# PRXL2C Peroxiredoxin-like 2C, Homo sapiens [Q7RTV5]

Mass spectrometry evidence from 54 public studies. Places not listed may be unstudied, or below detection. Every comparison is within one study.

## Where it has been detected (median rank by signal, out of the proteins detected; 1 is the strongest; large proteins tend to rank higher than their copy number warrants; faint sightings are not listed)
- glioma stem cells | #1700 of 7000 (1 study)
- cultured adipocytes | #2700 of 6000 (1 study)
- pancreatic islets | #3200 of 6900 (1 study)
- fibroblasts | #3100 of 6200 (2 studies, 2700 to 3400)
- keratinocytes | #3000 of 4900 (1 study)
- dermal fibroblasts | #3700 of 7500 (2 studies, 3400 to 4000)
- SCaBER cells | #3200 of 5400 (1 study)
- LX-2 cells | #3800 of 7300 (2 studies, 3500 to 4100)
- skin fibroblasts | #4100 of 7300 (2 studies, 2800 to 5300)
- A375 cells | #4300 of 7000 (2 studies, 3500 to 5100)
- endothelial colony forming cells | #4900 of 8300 (1 study)
- PEO1 cells | #4200 of 6300 (1 study)
- U2OS cells | #5000 of 8700 (1 study)
- SUM159PT cells | #4600 of 7200 (1 study)
- T-REx-293 cells | #5300 of 8900 (1 study)
- SH-SY5Y cells | #5200 of 8400 (1 study)
- HFFF-TERT fibroblasts (Homo sapiens with Vaccinia virus) | #4900 of 7200 (1 study)
- QBI-293 cells | #4800 of 7000 (1 study)
- PC-3 cells | #5600 of 9000 (1 study)
- 1BR3-hTERT cells | #5100 of 7400 (1 study)
- PANC-1 cells | #5200 of 7800 (1 study)
- HFFF-TERT fibroblasts (Homo sapiens with human cytomegalovirus) | #5100 of 7300 (1 study)
- kidney endothelial cells | #5600 of 8500 (1 study)
- blood outgrowth endothelial cells | #5500 of 8300 (1 study)
- SW480 cells | #5600 of 8500 (1 study)
- 1321N1 cells | #6400 of 11000 (1 study)
- SK-MEL-28 cells | #6500 of 11000 (1 study)
- MDA-MB-231 cells | #6100 of 9300 (2 studies, 5800 to 6400)

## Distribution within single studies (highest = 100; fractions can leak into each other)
- pleura cancer cell lines 100, thyroid cancer cells 52, bone cancer cell lines 51, biliary tract cancer cell lines 48, down to ovary cancer cell lines 37
- BT-549 cells 100, HCC1937 cells 69, HCC1954 cells 60, HCC1569 cells 50, down to HCC1187 cells 35
- HCC1143 cells 100, MDA-MB-157 cells 81, HCC38 cells 81, BT-20 cells 75, down to HCC1419 cells 45
- BT-549 cells 100, MDA-MB-231 cells 57, HCC1937 cells 53, HCC2157 cells 44, down to SUM185PE cells 21
- HUVEC 100, iPSC-derived endothelial cells 36, induced pluripotent stem cells 5

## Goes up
- BRG1 knockout after 8 months vs early time point [human HCT116 colorectal cancer cells]: 2.8-fold (n=2)
- iPSC-derived endothelial cells (day 21) vs undifferentiated iPSCs [human iPSC-derived endothelial cells vs human induced pluripotent stem cells]: 5.2-fold (n=3)
- passage 0 vs day 17 of differentiation [human induced pluripotent stem cells differentiated into keratinocytes in culture]: 1.7-fold (n=5)
- erdafitinib-resistant vs parental [human JMSU1 bladder cancer cells]: 1.6-fold (n=3)
- RMC-7977 (168 h) vs DMSO [human PANC-1 pancreatic cancer cells]: 1.6-fold (n=3)
- sotorasib (5 days) vs DMSO [human pancreatic ductal adenocarcinoma cells]: 1.7-fold (n=3)

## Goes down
- 22Rv1 prostate cancer cells vs benign RWPE-1 cells, both in MEM [human 22Rv1 prostate cancer cells vs human RWPE-1 benign prostate epithelial cells]: quantified only in RWPE-1 MEM (n=3)
- triple-negative breast tumor vs matched adjacent non-tumor tissue [surgically resected breast tissue from patients with triple-negative breast cancer]: 1.8-fold (n=9)
- covalent PIN1 inhibitor CL41 vs DMSO [cultured human cells]: 1.3-fold (n=2)
- covalent PIN1 inhibitor CL71 vs DMSO [cultured human cells]: 1.4-fold (n=2)
- 5 µM FRB44 vs untreated [patient-derived GNS166 glioma stem cells cultured as adherent neural stem cell cultures]: 3.2-fold (n=4)
- 5 µM FRB56 vs untreated [patient-derived GNS166 glioma stem cells cultured as adherent neural stem cell cultures]: 3.6-fold (n=4)
- CB039 (24 h) vs DMSO [human HCT-116 colon cancer cells]: 1.5-fold (n=4)
- CB093 (24 h) vs DMSO [human HCT-116 colon cancer cells]: 1.5-fold (n=4)
- auxin-induced UPF1 depletion (24 h) vs DMSO [human HCT116 cells with auxin-inducible degron-tagged UPF1]: 1.7-fold (n=4)
- hypoxia (1% O2, 1 week) vs normoxia (21% O2) [human HEK293 wild-type cells]: quantified only in Normoxia (n=3)
- MVA infection with cytosine arabinoside (18 h) vs mock-infected [human HFFF-TERT telomerase-immortalised foreskin fibroblasts]: 1.5-fold (n=2)
- narciclasine (24 h) vs DMSO [human HMC3 microglial cells]: 1.8-fold (n=3)
- iPSC 201B7 vs parental dermal fibroblasts [human induced pluripotent stem cells 201B7 vs human dermal fibroblasts HDF1388 in culture]: quantified only in Fibroblasts (n=3)
- TGF-β for 48 h (samples labelled tgfb_2ug) vs untreated [primary human kidney proximal tubular epithelial cells (hTECs) expanded in culture]: 1.3-fold (n=3)
- LNCaP prostate cancer cells vs benign RWPE-1 cells, both in MEM [human LNCaP prostate cancer cells vs human RWPE-1 benign prostate epithelial cells]: 3.9-fold (n=3)
- TGF-β1 vs untreated [human LX-2 hepatic stellate cell line lysates]: 1.8-fold (n=6)
- tamoxifen-resistant (TAMR) vs parental, both serum-starved and unstimulated [human MCF7 breast cancer cells]: 2.1-fold (n=3)
- rosiglitazone vs DMSO (4 days) [in vitro differentiated human SGBS adipocytes]: 1.6-fold (n=4)
- 10 µM TBBPA vs DMSO (4 days) [in vitro differentiated human SGBS adipocytes]: 2-fold (n=4)
- rosiglitazone vs DMSO (8 days) [in vitro differentiated human SGBS adipocytes]: 1.8-fold (n=3)
- 10 µM TBBPS vs DMSO (8 days) [in vitro differentiated human SGBS adipocytes]: 1.8-fold (n=4)
- differentiation for 10 days vs undifferentiated, wild type [human SH-SY5Y neuroblastoma cells]: 3.3-fold (n=3)

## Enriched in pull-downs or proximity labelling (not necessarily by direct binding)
- StcE E447D pull-down vs unenriched lysate [StcE E447D mucin pull-downs from human Capan-2 pancreatic cancer cell lysate vs human Capan-2 pancreatic cancer cell lysate]: 22-fold (n=3)

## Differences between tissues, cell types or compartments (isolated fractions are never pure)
- cultured fibroblasts vs cultured keratinocytes [Homo sapiens]: quantified only in fibroblasts (n=5)
- HUVECs vs iPSCs [Homo sapiens]: 19-fold higher (n=3)
- islets vs exocrine tissue, non-pregnant [Homo sapiens]: 2.6-fold higher (n=6)

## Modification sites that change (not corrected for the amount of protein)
- S12 phosphorylation (Q7RTV5): USP7 inhibitor (2 h) vs untreated [human retinal pigment epithelial cells]: 1.4-fold higher (n=3)
- S12 phosphorylation (Q7RTV5): USP7 inhibitor (4 h) vs untreated [human retinal pigment epithelial cells]: 1.4-fold higher (n=2)
- S12 phosphorylation (Q7RTV5): okadaic acid vs untreated [human retinal pigment epithelial cells]: 1.6-fold higher (n=3)